# Oxysterol-binding protein (Dmel\CG3860) in Drosophila melanogaster

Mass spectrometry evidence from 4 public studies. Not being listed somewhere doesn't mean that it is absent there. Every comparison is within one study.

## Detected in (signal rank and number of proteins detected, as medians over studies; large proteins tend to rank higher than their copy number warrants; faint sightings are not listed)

- head; no. 1500 of 5100 (2 studies, 1200 to 1800)
- larva; no. 2700 of 5100 (2 studies, 2100 to 3300)
- prepupa; no. 3300 of 6900 (1 study)

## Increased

- Lsp2 knockdown vs control — Drosophila melanogaster prepupae — 1.5× (n=6)